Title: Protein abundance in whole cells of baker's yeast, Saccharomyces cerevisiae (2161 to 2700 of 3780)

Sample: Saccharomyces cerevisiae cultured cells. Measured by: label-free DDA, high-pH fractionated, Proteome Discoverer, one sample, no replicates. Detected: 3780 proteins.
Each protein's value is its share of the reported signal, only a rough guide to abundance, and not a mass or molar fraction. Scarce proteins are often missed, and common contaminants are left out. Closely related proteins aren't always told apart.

GEA1: 7.3 ppm; IOC2: 7.3 ppm; EXP1: 7.3 ppm; MMM1: 7.3 ppm; DPB4: 7.3 ppm; SMD2: 7.2 ppm; TSL1: 7.2 ppm; SEC8: 7.2 ppm; TMT1: 7.2 ppm; PPM2: 7.2 ppm; DIG1: 7.2 ppm; EFM4: 7.2 ppm; YML018C: 7.2 ppm; NUP116: 7.2 ppm; KIN2: 7.2 ppm; REP2: 7.1 ppm; POL31: 7.1 ppm; DCW1: 7.1 ppm.
TAF9: 7.1 ppm; DOG1: 7.1 ppm; GNA1: 7.1 ppm; HPR1: 7.1 ppm; RSM27: 7.1 ppm; YHR122W: 7.1 ppm; MRPL27: 7 ppm; NOB1: 7 ppm; ORM2: 7 ppm; ROT2: 7 ppm; ERJ5: 7 ppm; SUL2: 7 ppm; YPR172W: 7 ppm; SIN4: 6.9 ppm; YPR089W: 6.9 ppm; POM34: 6.9 ppm; PAN6: 6.9 ppm; CBK1: 6.9 ppm.
RTK1: 6.9 ppm; MAL32: 6.9 ppm; LAG1: 6.9 ppm; VAN1: 6.9 ppm; YLR225C: 6.9 ppm; TDA10: 6.9 ppm; UME1: 6.8 ppm; AIM36: 6.8 ppm; PKC1: 6.8 ppm; UBC7: 6.8 ppm; ZRT2: 6.8 ppm; RPC17: 6.8 ppm; PEA2: 6.8 ppm; VPS53: 6.8 ppm; EXO84: 6.8 ppm; P06396ups (Gelsolin (Chain 28-782)): 6.8 ppm; CAB3: 6.8 ppm; PEP5: 6.7 ppm.
HEH2: 6.7 ppm; FCF2: 6.7 ppm; REF2: 6.7 ppm; PRC1: 6.7 ppm; AGE2: 6.7 ppm; MRPS18: 6.6 ppm; P01127ups (Platelet-derived growth factor B chain (Chain 82-190)): 6.6 ppm; SNL1: 6.6 ppm; MCP2: 6.6 ppm; CBF1: 6.6 ppm; TAH18: 6.6 ppm; SLF1: 6.6 ppm; RGR1: 6.6 ppm; ABZ2: 6.6 ppm; ALF1: 6.6 ppm; SEC66: 6.5 ppm; ECM31: 6.5 ppm; KCS1: 6.5 ppm.
SGM1: 6.5 ppm; GAL11: 6.5 ppm; YDR248C: 6.5 ppm; COQ1: 6.5 ppm; SIS2: 6.5 ppm; SWD2: 6.5 ppm; PET191: 6.5 ppm; CWP1: 6.5 ppm; COG6: 6.5 ppm; BUD27: 6.4 ppm; OXA1: 6.4 ppm; PHO81: 6.4 ppm; LSB1: 6.4 ppm; SIF2: 6.4 ppm; IAH1: 6.4 ppm; NAR1: 6.4 ppm; DDP1: 6.4 ppm; RTS1: 6.4 ppm.
NTE1: 6.4 ppm; SFT2: 6.4 ppm; YIF1: 6.3 ppm; NPC2: 6.3 ppm; NBP35: 6.3 ppm; TGL1: 6.3 ppm; DGK1: 6.3 ppm; PTI1: 6.3 ppm; MIX23: 6.3 ppm; NAB6: 6.3 ppm; SUA5: 6.3 ppm; YLR363W-A: 6.2 ppm; YTA7: 6.2 ppm; YBR056W: 6.2 ppm; RTT107: 6.2 ppm; SEC11: 6.2 ppm; NOC4: 6.2 ppm; NPY1: 6.2 ppm.
TRM9: 6.2 ppm; VPS29: 6.1 ppm; YBP2: 6.1 ppm; YPP1: 6.1 ppm; BEM3: 6.1 ppm; YGR250C: 6.1 ppm; MFT1: 6.1 ppm; BUG1: 6.1 ppm; JSN1: 6.1 ppm; MAM3: 6.1 ppm; SED5: 6.1 ppm; SCC2: 6.1 ppm; DSL1: 6.1 ppm; RER2: 6.1 ppm; PRP16: 6 ppm; KAP114: 6 ppm; PEP3: 6 ppm; SLM4: 6 ppm.
COG3: 6 ppm; SRB2: 6 ppm; CTK1: 6 ppm; CDC50: 6 ppm; AGP1: 6 ppm; YAP1802: 6 ppm; VTC1: 6 ppm; LRO1: 5.9 ppm; PTC5: 5.9 ppm; DRS2: 5.9 ppm; HBN1: 5.9 ppm; THP2: 5.9 ppm; IKI1: 5.9 ppm; LTP1: 5.9 ppm; RAD3: 5.9 ppm; VRP1: 5.9 ppm; CRZ1: 5.9 ppm; YBR096W: 5.8 ppm.
YIL055C: 5.8 ppm; VHS2: 5.8 ppm; ACL4: 5.8 ppm; YJR142W: 5.8 ppm; UFD4: 5.8 ppm; VNX1: 5.8 ppm; KAP122: 5.8 ppm; UBX2: 5.8 ppm; CFT2: 5.8 ppm; YBR287W: 5.8 ppm; COX20: 5.8 ppm; ABZ1: 5.8 ppm; STU2: 5.7 ppm; MRH4: 5.7 ppm; GGA1: 5.7 ppm; BOI1: 5.7 ppm; PIB2: 5.7 ppm; MAD1: 5.6 ppm.
PIH1: 5.6 ppm; SCT1: 5.6 ppm; RAM2: 5.6 ppm; PBR1: 5.6 ppm; APS2: 5.6 ppm; NBA1: 5.6 ppm; PCF11: 5.6 ppm; SLM1: 5.6 ppm; YOR020W-A: 5.6 ppm; RCM1: 5.6 ppm; PBS2: 5.6 ppm; YJR039W: 5.6 ppm; BI3: 5.6 ppm; IML2: 5.6 ppm; TCM62: 5.5 ppm; SAN1: 5.5 ppm; MPM1: 5.5 ppm; BNA2: 5.5 ppm.
TFB3: 5.5 ppm; MRP49: 5.5 ppm; PHA2: 5.5 ppm; YER010C: 5.5 ppm; SPT7: 5.5 ppm; FIS1: 5.5 ppm; MRPL50: 5.5 ppm; SPE4: 5.5 ppm; BPT1: 5.5 ppm; SMM1: 5.5 ppm; YKR070W: 5.4 ppm; NCA2: 5.4 ppm; BNA7: 5.4 ppm; LAM6: 5.4 ppm; GTB1: 5.4 ppm; IMO32: 5.4 ppm; SSK2: 5.4 ppm; MSD1: 5.4 ppm.
OST5: 5.4 ppm; RXT2: 5.4 ppm; GPI11: 5.4 ppm; TFC4: 5.4 ppm; SNX4: 5.4 ppm; TIM22: 5.4 ppm; PPA2: 5.4 ppm; PPM1: 5.3 ppm; VPS24: 5.3 ppm; GYP5: 5.3 ppm; ALG5: 5.3 ppm; OCA4: 5.3 ppm; MNS1: 5.3 ppm; UBX7: 5.3 ppm; PSK1: 5.3 ppm; ZTA1: 5.3 ppm; CBP2: 5.3 ppm; AVT1: 5.3 ppm.
ORT1: 5.3 ppm; YVC1: 5.2 ppm; TOR1: 5.2 ppm; PNT1: 5.2 ppm; ATG21: 5.2 ppm; TIM21: 5.2 ppm; YFH1: 5.2 ppm; IST1: 5.2 ppm; COG1: 5.2 ppm; P10599ups (Thioredoxin (Chain 2-105, N-terminal His tag)- Homo sapiens (Human)): 5.2 ppm; YDL157C: 5.2 ppm; YCH1: 5.2 ppm; DSE4: 5.2 ppm; QCR8: 5.2 ppm; HDA1: 5.2 ppm; MEH1: 5.1 ppm; PPZ2: 5.1 ppm; LDB19: 5.1 ppm.
RNH70: 5.1 ppm; PRP8: 5.1 ppm; HCS1: 5.1 ppm; SDT1: 5.1 ppm; SEC15: 5.1 ppm; MIT1: 5.1 ppm; CSC1: 5.1 ppm; COA6: 5.1 ppm; CYT2: 5.1 ppm; GAT1: 5.1 ppm; SUL1: 5.1 ppm; RPC34: 5 ppm; WWM1: 5 ppm; TSR3: 5 ppm; MRPL20: 5 ppm; YDL085C-A: 5 ppm; YBR137W: 5 ppm; YNL040W: 5 ppm.
RIB2: 5 ppm; RPO41: 5 ppm; RSM10: 5 ppm; EXO70: 5 ppm; OSW7: 5 ppm; TFG2: 4.9 ppm; ADD66: 4.9 ppm; MUM2: 4.9 ppm; FAT1: 4.9 ppm; MRX12: 4.9 ppm; APM4: 4.9 ppm; TMC1: 4.9 ppm; APS1: 4.9 ppm; IPI1: 4.9 ppm; MKC7: 4.9 ppm; ARG2: 4.9 ppm; YAP1: 4.8 ppm; GUP1: 4.8 ppm.
VBA1: 4.8 ppm; TPK1: 4.8 ppm; SRB4: 4.8 ppm; EUG1: 4.8 ppm; YNL115C: 4.8 ppm; VMA22: 4.8 ppm; LSM1: 4.8 ppm; NUT1: 4.8 ppm; YAP1801: 4.8 ppm; NNT1: 4.8 ppm; YRB30: 4.8 ppm; TMA17: 4.8 ppm; SKY1: 4.8 ppm; IVY1: 4.7 ppm; OST6: 4.7 ppm; EXG2: 4.7 ppm; BUL2: 4.7 ppm; PPH3: 4.7 ppm.
YMR295C: 4.7 ppm; YIP4: 4.7 ppm; SEC12: 4.7 ppm; CIA1: 4.7 ppm; ZPS1: 4.7 ppm; GCN5: 4.7 ppm; MCD1: 4.7 ppm; BNI1: 4.6 ppm; RNA15: 4.6 ppm; ADA2: 4.6 ppm; COG7: 4.6 ppm; TAO3: 4.6 ppm; CAC2: 4.6 ppm; RSE1: 4.6 ppm; AIM6: 4.6 ppm; RSM22: 4.6 ppm; RKM1: 4.6 ppm; YOS9: 4.6 ppm.
AIM2: 4.6 ppm; CUE3: 4.6 ppm; TFC1: 4.6 ppm; BYE1: 4.6 ppm; BEM4: 4.6 ppm; RPC25: 4.6 ppm; ASM4: 4.6 ppm; MCT1: 4.5 ppm; RTC5: 4.5 ppm; ANT1: 4.5 ppm; PTC1: 4.5 ppm; YMR209C: 4.5 ppm; ANR2: 4.5 ppm; RSM26: 4.5 ppm; YAT2: 4.5 ppm; PTC4: 4.5 ppm; ICP55: 4.5 ppm; SPC98: 4.5 ppm.
TFB4: 4.5 ppm; HSM3: 4.5 ppm; AIR1: 4.5 ppm; MTF2: 4.5 ppm; SLS1: 4.5 ppm; YPK9: 4.5 ppm; ALR1: 4.5 ppm; NTA1: 4.5 ppm; TFB2: 4.4 ppm; SLM5: 4.4 ppm; RKM4: 4.4 ppm; LAA2: 4.4 ppm; YIP5: 4.4 ppm; SPE1: 4.4 ppm; PDC2: 4.4 ppm; YGK1: 4.4 ppm; UBC6: 4.4 ppm; SCP1: 4.4 ppm.
PDE2: 4.3 ppm; UNG1: 4.3 ppm; YMR310C: 4.3 ppm; YCR043C: 4.3 ppm; ARA2: 4.3 ppm; ALB1: 4.3 ppm; ALE1: 4.3 ppm; PCC1: 4.3 ppm; PSP1: 4.3 ppm; TAF2: 4.3 ppm; DAL2: 4.3 ppm; GYL1: 4.3 ppm; TFC7: 4.3 ppm; YGR026W: 4.3 ppm; FKH1: 4.3 ppm; VAM7: 4.3 ppm; YJR096W: 4.3 ppm; AIM14: 4.3 ppm.
KIN1: 4.2 ppm; SEC6: 4.2 ppm; SCY1: 4.2 ppm; NAF1: 4.2 ppm; NAT3: 4.2 ppm; CDC25: 4.2 ppm; ORC1: 4.2 ppm; YKL069W: 4.2 ppm; YHR045W: 4.2 ppm; MSF1: 4.2 ppm; IES4: 4.2 ppm; UBP12: 4.2 ppm; PHO90: 4.2 ppm; PKH1: 4.2 ppm; GDH2: 4.2 ppm; RNT1: 4.2 ppm; FBP26: 4.2 ppm; CBF2: 4.2 ppm.
RCO1: 4.2 ppm; NCS2: 4.2 ppm; ORC5: 4.1 ppm; CCC2: 4.1 ppm; IFM1: 4.1 ppm; CDC8: 4.1 ppm; CCL1: 4.1 ppm; MNN4: 4.1 ppm; CDC7: 4.1 ppm; MRPL44: 4.1 ppm; HIS2: 4.1 ppm; SDS3: 4.1 ppm; NNR2: 4.1 ppm; NYV1: 4.1 ppm; PEP8: 4 ppm; MAG1: 4 ppm; POR2: 4 ppm; FMP27: 4 ppm.
RAV1: 4 ppm; ECM25: 4 ppm; USE1: 4 ppm; MRP10: 4 ppm; GPN2: 4 ppm; ARF3: 4 ppm; PAN2: 4 ppm; DEG1: 4 ppm; DUN1: 4 ppm; SEC5: 4 ppm; YPI1: 4 ppm; SKI6: 4 ppm; SKP2: 4 ppm; DMA2: 4 ppm; RPN14: 4 ppm; SKN7: 4 ppm; SHO1: 3.9 ppm; GNT1: 3.9 ppm.
RDH54: 3.9 ppm; PTP3: 3.9 ppm; FMC1: 3.9 ppm; GRX6: 3.9 ppm; YDR514C: 3.9 ppm; PIK1: 3.9 ppm; ACF2: 3.9 ppm; FCF1: 3.9 ppm; REX2: 3.9 ppm; CSM1: 3.9 ppm; CEP3: 3.8 ppm; YBR242W: 3.8 ppm; OTU2: 3.8 ppm; PRI2: 3.8 ppm; PUF3: 3.8 ppm; UGO1: 3.8 ppm; TRS120: 3.8 ppm; MRP2: 3.8 ppm.
PSK2: 3.8 ppm; ERP3: 3.8 ppm; FZO1: 3.8 ppm; UGA2: 3.8 ppm; MRC1: 3.8 ppm; RAD59: 3.8 ppm; APL1: 3.8 ppm; SIL1: 3.8 ppm; HEM4: 3.8 ppm; RBK1: 3.8 ppm; HSL7: 3.8 ppm; SKG6: 3.8 ppm; YRF1-7: 3.7 ppm; SDH4: 3.7 ppm; IRC21: 3.7 ppm; YML079W: 3.7 ppm; FMO1: 3.7 ppm; FYV8: 3.7 ppm.
AIM46: 3.7 ppm; FPS1: 3.7 ppm; ELF1: 3.7 ppm; BIK1: 3.7 ppm; ISU2: 3.7 ppm; RHO2: 3.7 ppm; YBR053C: 3.7 ppm; SUS1: 3.7 ppm; YPK2: 3.6 ppm; OPI10: 3.6 ppm; FTH1: 3.6 ppm; COA3: 3.6 ppm; TAF1: 3.6 ppm; AIM10: 3.6 ppm; HTL1: 3.6 ppm; RAD52: 3.6 ppm; PUN1: 3.6 ppm; RAD7: 3.6 ppm.
TVP23: 3.6 ppm; YPR098C: 3.6 ppm; SAP30: 3.6 ppm; SRP21: 3.6 ppm; XKS1: 3.6 ppm; DIA4: 3.6 ppm; EAF1: 3.5 ppm; YLR108C: 3.5 ppm; VPS27: 3.5 ppm; VPS35: 3.5 ppm; HEL2: 3.5 ppm; TCO89: 3.5 ppm; TOS4: 3.5 ppm; RPC31: 3.5 ppm; TLG2: 3.5 ppm; STE18: 3.5 ppm; PBP2: 3.5 ppm; RGA1: 3.5 ppm.
JJJ1: 3.5 ppm; ELO2: 3.5 ppm; YNR040W: 3.5 ppm; LCL2: 3.5 ppm; YCR016W: 3.5 ppm; NGG1: 3.5 ppm; RRT2: 3.4 ppm; CLP1: 3.4 ppm; KTR6: 3.4 ppm; DID4: 3.4 ppm; TFA1: 3.4 ppm; MPD1: 3.4 ppm; YCG1: 3.4 ppm; HSH155: 3.4 ppm; NPR3: 3.4 ppm; SAM35: 3.4 ppm; ACF4: 3.4 ppm; PNS1: 3.4 ppm.
YMR130W: 3.4 ppm; TIM12: 3.4 ppm; USA1: 3.4 ppm; VHC1: 3.4 ppm; FRE1: 3.4 ppm; NUS1: 3.4 ppm; CNM67: 3.4 ppm; CDC16: 3.4 ppm; CAB5: 3.4 ppm; LSM3: 3.3 ppm; FCP1: 3.3 ppm; KAP120: 3.3 ppm; MRPL49: 3.3 ppm; ERV41: 3.3 ppm; KEI1: 3.3 ppm; MDS3: 3.3 ppm; YFH7: 3.3 ppm; YGL159W: 3.3 ppm.
BUR2: 3.3 ppm; ENB1: 3.3 ppm; MLS1: 3.3 ppm; LMO1: 3.3 ppm; HDA2: 3.3 ppm; CRM2: 3.3 ppm; MTO1: 3.3 ppm; ESA1: 3.3 ppm; TEX1: 3.3 ppm; CTK3: 3.3 ppm; IES3: 3.3 ppm; SET5: 3.3 ppm; MSE1: 3.3 ppm; SRB5: 3.3 ppm; STR2: 3.3 ppm; TOS7: 3.3 ppm; DRN1: 3.3 ppm; YLL032C: 3.2 ppm.